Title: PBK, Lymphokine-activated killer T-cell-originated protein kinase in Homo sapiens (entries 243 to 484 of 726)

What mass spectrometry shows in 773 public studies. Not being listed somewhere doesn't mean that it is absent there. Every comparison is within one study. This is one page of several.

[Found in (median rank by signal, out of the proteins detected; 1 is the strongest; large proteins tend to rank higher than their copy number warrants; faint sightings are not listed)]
• triple-negative breast cancer cells: #1300 of 2300 (1 study)
• HCCLM3 cells: #2100 of 5800 (1 study)
• Calu-3 cells: #2400 of 7400 (2 studies, 2300 to 2500)
• Caco-2 cells (Homo sapiens with Severe acute respiratory syndrome coronavirus 2): #2000 of 5100 (4 studies, 1600 to 2100)
• TIG-3 cells: #2300 of 6700 (1 study)
• MCF-7 cells: #2200 of 6400 (20 studies, middle half 1900 to 2900)
• Hep3B2.1-7 cells: #2300 of 6600 (1 study)
• high-grade glioma: #1900 of 4600 (1 study)
• bladder cancer cell lines: #2000 of 4900 (1 study)
• frontal lobe: #1500 of 3000 (1 study)
• T cells: #1700 of 3700 (4 studies, 680 to 2800)
• SK-OV-3 cells: #2000 of 4800 (3 studies, 1400 to 2300)
• SUP-T1 cells: #1500 of 2700 (2 studies, 1300 to 1600)
• EOL-1 cells: #2200 of 5900 (1 study)
• AC16 cells (Homo sapiens with Severe acute respiratory syndrome coronavirus 2): #1900 of 4400 (1 study)
• 786-O cells: #1300 of 2200 (1 study)
• OCI-AML3 cells: #1900 of 4300 (3 studies, 990 to 2300)
• OCI-Ly1 cells: #2500 of 7900 (1 study)
• SK-BR-3 cells: #2200 of 5700 (2 studies, 1900 to 2400)
• melanoma: #2500 of 7400 (2 studies, 1500 to 3400)
• SaOS-2 cells: #2100 of 5400 (2 studies, 1000 to 3200)
• A549 cells (Homo sapiens with Human adenovirus C serotype 5): #2200 of 5600 (1 study)
• Hs 578T cells: #2200 of 5600 (2 studies, 2100 to 2300)
• KURAMOCHI cells: #2100 of 5100 (1 study)
• HEL cells: #2200 of 5500 (1 study)
• N/TERT keratinocytes: #2000 of 4700 (1 study)
• PC-3 and PC-3M cells: #1500 of 2600 (1 study)
• SUIT-2 cells: #1400 of 2300 (2 studies)
• HFFF-TERT fibroblasts (Homo sapiens with Human betaherpesvirus 5): #2500 of 7000 (2 studies, 2200 to 2700)
• Burkitt lymphoma tumor: #2100 of 4900 (1 study)
• CD8+ CAR-T cells: #2400 of 6400 (1 study)
• diffuse intrinsic pontine glioma cells: #1500 of 2600 (1 study)
• pericytes (Homo sapiens with Severe acute respiratory syndrome coronavirus 2): #2400 of 6500 (1 study)
• H460 cells: #2100 of 4800 (2 studies, 1800 to 2300)
• PANC-1 and stellate cell co-culture: #1400 of 2200 (1 study)
• HFF-1 cells (Homo sapiens with Human betaherpesvirus 5): #2100 of 5100 (1 study)
• DAOY cells: #2300 of 5900 (2 studies, 1300 to 3300)
• pericytes (Homo sapiens with Human immunodeficiency virus 1 with Severe acute respiratory syndrome coronavirus 2): #2400 of 6500 (1 study)
• HEL92.1.7 cells: #2300 of 5800 (1 study)
• SiHa cells (Homo sapiens with Human papillomavirus type 16): #1900 of 3900 (1 study)
• WPMY-1 cells: #1700 of 3100 (1 study)
• Huh7 cells (Homo sapiens with Severe acute respiratory syndrome coronavirus 2): #2300 of 5900 (2 studies, 1900 to 2800)
• MOLM-13 cells: #2300 of 5800 (3 studies, 1600 to 2700)
• keratinocytes: #2100 of 4600 (2 studies, 1900 to 2300)
• HT-29 cells: #2800 of 8300 (4 studies, 1100 to 4400)
• HPAF-II cells: #2200 of 4900 (1 study)
• HCC1937 cells: #2000 of 4100 (1 study)
• Ewing sarcoma xenograft tumors (Homo sapiens with Mus musculus): #2300 of 5600 (1 study)
• Huh-7 Lunet cells: #1600 of 2700 (1 study)
• bone marrow plasma cells: #2400 of 5900 (1 study)
• trophoblast stem cells: #2200 of 5200 (2 studies, 2000 to 2500)
• VL-17A cells: #2400 of 6100 (1 study)
• RPMI-8226 cells: #2400 of 6200 (2 studies, 1900 to 3000)
• cervical squamous cell carcinoma cells: #2500 of 6300 (1 study)
• SIG-M5 cells: #2400 of 5800 (1 study)
• HSMM-C3 cells: #2000 of 4100 (1 study)
• fibroblasts: #2600 of 6800 (5 studies, 1800 to 3600)
• brain endothelial cells: #2900 of 8500 (1 study)
• BeWo b30 cells: #2000 of 4000 (1 study)
• CHLA-266 cells: #1700 of 2700 (1 study)
• GAMG cells: #2700 of 7000 (2 studies, 780 to 4500)
• HBEC3-KT cells: #2200 of 4600 (1 study)
• OVSAHO cells: #2300 of 5000 (1 study)
• LN-18 cells: #1500 of 2300 (1 study)
• fibroblasts (Homo sapiens with human cytomegalovirus): #2600 of 6600 (1 study)
• MM6 cells: #2500 of 5900 (1 study)
• H4 cells: #2400 of 5100 (1 study)
• C-28/I2 cells: #2000 of 3800 (1 study)
• MCF7 and T47D cells: #2800 of 7400 (1 study)
• HFFF2 cells (Homo sapiens with Human betaherpesvirus 5): #2700 of 6800 (1 study)
• SNU-387 cells: #2600 of 6300 (2 studies, 2600 to 2700)
• RC-K8 cells: #2900 of 7800 (1 study)
• CD8+ T cells: #1800 of 2900 (1 study)
• prostate cancer cells: #3100 of 8400 (2 studies, 1400 to 4700)
• H226 cells: #1900 of 3100 (1 study)
• JeKo-1 cells: #2500 of 5500 (1 study)
• meibomian gland carcinoma cells: #2100 of 3800 (1 study)
• foreskin fibroblasts: #2400 of 4900 (2 studies, 1800 to 3000)
• AMO-1 cells: #1700 of 2600 (1 study)
• KMS-34 cells: #2300 of 4700 (1 study)
• iPSC-derived midbrain progenitor cells: #2800 of 6700 (1 study)
• cerebral organoids: #3000 of 7500 (3 studies, 2500 to 5300)
• HK-2 cells (Homo sapiens with Severe acute respiratory syndrome coronavirus 2): #2300 of 4300 (1 study)
• OE33 cells: #2500 of 5500 (1 study)
• hCMEC/D3 cells: #2600 of 5500 (2 studies, 1800 to 3300)
• iPSC-derived myoblasts: #2600 of 5700 (1 study)
• pluripotent stem cell-derived neurons: #2200 of 4100 (1 study)
• cancer-associated fibroblasts: #2800 of 6700 (2 studies, 2100 to 3500)
• pericytes: #2800 of 6500 (1 study)
• SD-1 cells: #2600 of 5700 (1 study)
• SK-N-SH cells (Homo sapiens with Severe acute respiratory syndrome coronavirus 2): #2400 of 4600 (1 study)
• NB4 cells: #2700 of 6000 (1 study)
• SF188 cells: #1800 of 2800 (1 study)
• OVCAR-3 cells: #3300 of 8700 (2 studies, 1700 to 4900)
• HEK293T cells (Homo sapiens with Severe acute respiratory syndrome coronavirus 2): #2600 of 5200 (1 study)
• CHME3 cells: #2200 of 3800 (1 study)
• podocytes: #1900 of 2900 (1 study)
• lymphoblastoid cells: #2200 of 3600 (2 studies, 1700 to 2600)
• HFF-1 cells: #2600 of 5400 (3 studies, 1500 to 5200)
• aortic smooth muscle cells: #2600 of 5300 (1 study)
• UT-7 cells: #2800 of 5900 (1 study)
• H1792 cells: #1900 of 2900 (1 study)
• SET-2 cells: #2800 of 5900 (1 study)
• liver sinusoidal endothelial cells: #3000 of 6800 (1 study)
• brainstem organoids: #2000 of 3000 (1 study)
• umbilical vein endothelial cells: #2900 of 5900 (2 studies, 2500 to 3300)
• OCI-AML2 cells: #2900 of 6100 (1 study)
• NCI-H1650 cells: #2200 of 3300 (1 study)
• CD4+ T cells: #3300 of 7700 (2 studies, 2100 to 4600)
• D283 Med cells: #3700 of 9600 (1 study)
• DKFZ-BT66 cells: #2900 of 5700 (1 study)
• sperm: #3000 of 6300 (2 studies, 1700 to 4400)
• Capan-2 cells: #2700 of 4900 (1 study)
• MEG-01 cells: #3300 of 7300 (2 studies, 1700 to 4800)
• IMR-32 cells: #2200 of 3200 (1 study)
• HepG2 cells: #3300 of 7200 (15 studies, middle half 2600 to 3700)
• NCI-H292 cells: #3000 of 6000 (1 study)
• DKFZ-BT40 cells: #2900 of 5600 (1 study)
• aortic endothelial cells: #3600 of 8600 (1 study)
• SK-HEP-1 cells: #2400 of 3600 (1 study)
• gingival fibroblasts (Homo sapiens with Human alphaherpesvirus 1): #2800 of 5200 (1 study)
• HL-60 cells: #2900 of 5500 (4 studies, 1200 to 3300)
• Kasumi-1 cells: #2700 of 4500 (3 studies, 2000 to 3500)
• ML-2 cells: #3000 of 5800 (1 study)
• HGEK-16 gingival keratinocytes (Homo sapiens with Aggregatibacter aphrophilus with Aggregatibacter actinomycetemcomitans): #2300 of 3300 (1 study)
• induced neurons: #3600 of 8100 (2 studies, 2300 to 5000)
• low-grade serous ovarian carcinoma cell lines: #3000 of 5500 (1 study)
• RH36 cells: #2700 of 4300 (1 study)
• PLB-985 cells: #3200 of 5900 (1 study)
• CD4+ CAR-T cells: #3000 of 5100 (1 study)
• HMy2.C1R cells: #3600 of 7700 (1 study)
• renal proximal tubular epithelial cells (Homo sapiens with BK polyomavirus): #3600 of 7500 (1 study)
• iPSC-derived dopaminergic neurons: #3900 of 8800 (1 study)
• placenta barrier model: #3500 of 7000 (1 study)
• HFFF-TERT fibroblasts (Homo sapiens with human cytomegalovirus): #3200 of 5800 (1 study)
• renal proximal tubular epithelial cells: #3700 of 7500 (1 study)
• brain microvascular endothelial cells: #3000 of 4900 (5 studies, 2400 to 3600)
• iPSC-derived neural cells: #3900 of 8300 (1 study)
• ovarian tumor: #3700 of 7300 (3 studies, 3300 to 4700)
• MDA-MB-415 cells: #2800 of 4000 (1 study)
• Merkel cell carcinoma xenograft tumor (Homo sapiens with Mus musculus): #4500 of 11000 (1 study)
• Mono-Mac-6 cells: #3400 of 6000 (1 study)
• PEO1 cells: #3500 of 6300 (1 study)
• urothelial cells (Homo sapiens with BK polyomavirus): #3800 of 7500 (1 study)
• NT2-D1 cells: #3100 of 4800 (1 study)
• kidney endothelial cells: #4100 of 8500 (1 study)
• KYSE-270 cells: #4100 of 8300 (1 study)
• mesenchymal stem cells: #4000 of 7500 (1 study)
• urothelial cells: #4000 of 7500 (1 study)
• OV231 cells: #4000 of 7200 (1 study)
• induced pluripotent stem cells: #4200 of 7900 (10 studies, middle half 3800 to 4700)
• BT-20 cells: #4200 of 8100 (1 study)
• SW1463 cells: #4400 of 8600 (1 study)
• mesangial cells: #3900 of 6800 (1 study)
• stem cell-derived cerebral organoids: #3600 of 5600 (1 study)
• vertebra bone marrow: #3600 of 5400 (1 study)
• ARPE-19 cells: #3900 of 6600 (2 studies, 3300 to 4600)
• KG-1a cells: #3800 of 6000 (1 study)
• double-positive cells: #3700 of 5800 (1 study)
• HUVEC: #4300 of 7500 (4 studies, 2900 to 4800)
• pelvis bone marrow: #3700 of 5500 (1 study)
• dermal fibroblasts: #4000 of 6400 (3 studies, 2000 to 4800)
• colorectal tumor: #4500 of 8000 (2 studies, 2600 to 6300)
• colon organoids: #4300 of 7500 (1 study)
• hESC-derived organoids: #4200 of 7200 (1 study)
• NCI-H1568 cells: #4300 of 7200 (1 study)
• vertebra: #3900 of 5700 (1 study)
• lung endothelial cells: #4800 of 8500 (1 study)
• cardiac organoids: #4300 of 6600 (1 study)
• 2-cell embryo: #4100 of 6100 (1 study)
• colorectal cancer organoids: #4300 of 6300 (2 studies, 4200 to 4300)
• jejunal enteroids: #4500 of 6700 (1 study)
• CD34+ hematopoietic stem/progenitor cells: #4700 of 7000 (1 study)
• embryoid bodies: #4800 of 7200 (1 study)
• PSN1 cells: #5300 of 8900 (1 study)
• iPSC-derived cardiomyocytes: #5300 of 8800 (2 studies, 4600 to 6000)
• medulloblastoma: #5000 of 7700 (2 studies, 4300 to 5600)
• fibroblasts (Homo sapiens with Human betaherpesvirus 5): #4700 of 6900 (1 study)
• SU.86.86 cells: #5200 of 7900 (1 study)
• lung: #5600 of 8800 (1 study)
• TT cells: #5500 of 8100 (1 study)
• medulloblastoma tumor: #5700 of 8300 (1 study)
• liver endothelial cells: #5900 of 8400 (1 study)

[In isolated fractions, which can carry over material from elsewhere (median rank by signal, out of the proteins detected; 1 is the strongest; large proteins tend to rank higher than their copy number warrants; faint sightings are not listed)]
• IMR-90 cells, soluble fraction: #430 of 7100 (1 study)
• fibroblasts, cytosol (Homo sapiens with Murine respirovirus): #520 of 5900 (1 study)
• fibroblasts, cytosol: #610 of 6100 (1 study)
• K562 cells, NP-40-soluble fraction: #720 of 5400 (1 study)
• HEK293 cells, cytosol: #590 of 3500 (1 study)
• MIA PaCa-2 cells, soluble fraction: #490 of 2000 (1 study)
• Huh7 cells, cytoplasm: #1200 of 5700 (1 study)
• BLaER1 cells, chromatin: #1200 of 4800 (1 study)
• HEK293 cells, soluble fraction: #1100 of 4300 (1 study)
• Jurkat cells, extracellular vesicles: #1300 of 4600 (1 study)
• HEK293F cells, cytoplasm: #1500 of 5700 (1 study)

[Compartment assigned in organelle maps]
• cytosol: U2OS cells, NCI-H1975 cells, Flp-In 293 cells, HEK293 cells, iPSC-CMs, CFBE41o- cells

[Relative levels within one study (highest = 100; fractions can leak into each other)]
• autonomic ganglia cancer cell lines 100, prostate cancer cell lines 94, haematopoietic and lymphoid cancer cell lines 93, skin cancer cell lines 89, down to biliary tract cancer cell lines 24
• BT-549 cells 100, HCC1187 cells 50, HCC1569 cells 49, MCF7 cells 45, down to HCC70 cells 26
• CAL-51 cells 100, SUM149PT cells 85, HCC38 cells 75, HCC1143 cells 72, down to HCC1419 cells 48
• BT-549 cells 100, HCC1937 cells 39, MDA-MB-231 cells 38, HCC2157 cells 37, down to SUM185PE cells 23
• foreskin fibroblasts 100, embryoid bodies 44, induced pluripotent stem cells 27
• RKO cells 100, HT-29 cells 18, induced pluripotent stem cells 14
• foreskin fibroblasts 100, embryoid bodies 75, embryonic stem cells 53
• foreskin fibroblasts 100, embryoid bodies 61, embryonic stem cells 50
• Caki-2 cells 100, ACHN cells 97, A-498 cells 91, Caki-1 cells 63, down to ECRF24 cells 14
• RS4;11 cells 100, U-937 cells 66, EOL-1 cells 45, OCI-AML3 cells 44, down to KG-1 cells 3
• SH-4 cells 100, SK-MEL-1 cells 95, SK-MEL-3 cells 44, RPMI-7951 cells 37, down to A375 cells 13
• COR-L24 cells 100, KYSE-270 cells 35, TT cells 18, SU.86.86 cells 16
• Jurkat cells 100, SK-N-AS cells 68, HEK293T cells 42, CAL-33 cells 33
• U2OS cells 100, HCT116 cells 64, RPE1 cells 52, HEK293T cells 26
• HLE cells 100, Huh7 cells 56, PH5CH hepatocytes 48, HLF cells 43, down to HepG2 cells 10
• A431 cells 100, BLM cells 68, K562 cells 67, NCI-H1975 cells 59, down to MCF7 cells 17
• pancreatic cancer cell lines culture medium 100, lung cancer cell lines culture medium 90, colorectal cancer cell lines culture medium 63, cancer-associated fibroblasts culture medium 56
• SW1990 cells 100, MIA PaCa-2 cells 74, HPAC cells 45, AsPC-1 cells 42, down to Panc 10.05 cells 19
• U2OS cells 100, K562 cells 42, HEK293 cells 32, MCF7 cells 24, down to HepG2 cells 2
• HLE cells 100, PH5CM-LTb1 cells 64, PH5CH-LTm cells 57, Huh7 cells 56, down to HepG2 cells 10
• JHOC-5 cells 100, ES-2 cells 67, SK-OV-3 cells 65, NIH:OVCAR-3 cells 59, down to OVSAHO cells 30
• fractions of neural stem cells: cytosol 100, whole 76, nucleus 19
• K562 cells 100, NOMO-1 cells 53, MOLM-16 cells 30
• BT-549 cells 100, MDA-MB-231 cells 25, MCF10A cells 2
• fractions of HEK293T cells: REEP5-positive ER membrane vesicles 100, whole 26, microsomes 24
• fractions of HEK293T cells: SEC61b-positive ER membrane vesicles 100, whole 60, microsomes 36

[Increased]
• human 22Rv1 prostate cancer cells vs human RWPE-1 benign prostate epithelial cells; 22Rv1 prostate cancer cells vs benign RWPE-1 cells, both in MEM: 12x (n=3)
• human A1847 ovarian cancer cells; thalidomide-degrader-resistant vs parental: 1.7x (n=4)
• FACS-purified hCD45+ hCD33+ leukemic blasts from acute myeloid leukemia; second-passage xenograft vs primary sample: quantified only in Xenograft P2 (n=5)
• primary B cells isolated from human peripheral blood and cultured; EBV infection (4 days) vs uninfected: 12x (n=3)
• primary B cells isolated from human peripheral blood and cultured; EBV infection (7 days) vs uninfected: 12x (n=3)
• primary B cells isolated from human peripheral blood and cultured; EBV infection (14 days) vs uninfected: 11x (n=3)
• primary B cells isolated from human peripheral blood and cultured; EBV infection (28 days) vs uninfected: 12x (n=3)
• human BT-549 breast cancer cells vs human MCF-10A breast epithelial cells; BT-549 triple-negative breast cancer cells vs non-tumorigenic MCF-10A cells: 30x (n=9)
• human Calu-3 cells; SARS-CoV-2 infection (24 h) vs mock: 1.7x (n=3)
• human Calu-3 lung adenocarcinoma cells; alpha variant SARS-CoV-2 (7 days) vs not infected: 1.3x (n=3)
• embryoid bodies differentiated from human hi12 iPSCs vs human hi12 induced pluripotent stem cells; embryoid bodies vs iPSCs: 1.6x (n=3)
• embryoid bodies differentiated from human H9 embryonic stem cells vs human H9 embryonic stem cells; embryoid body differentiation vs undifferentiated stem cells: 1.4x (n=3)
• human HCT116 colorectal cancer cells; BRG1 knockout after 8 months vs early time point: 1.7x (n=2)
• crude chromatin fraction of human HEK293 cells; heat shock vs control: 3.2x (n=3)
• crude chromatin fraction of human HEK293 cells; heat shock followed by recovery vs control: 2.9x (n=3)
• human HEK293 cells; COX6B1 knockout vs wild type: 1.8x (n=3)
• human HEK293T cells; TIMMDC1 knockout vs wild type: 1.6x (n=3)
• human hematopoietic stem cells cultured ex vivo; day 11 vs day 7 of culture: 2.4x (n=4)
• human Hep3B hepatoma cells with endogenous PNPLA3 (HiBiT-tagged); PNPLA3-I148M vs wild-type PNPLA3: 1.3x (n=8)
• human HFF-1 foreskin fibroblasts; HCMV infection (72 h) vs mock, in wild-type cells: 2.6x (n=4)
• human hTERT-RPE-1 cells synchronised with palbociclib; 10 h (G2) vs 0 h after release from palbociclib arrest: 1.7x (n=2)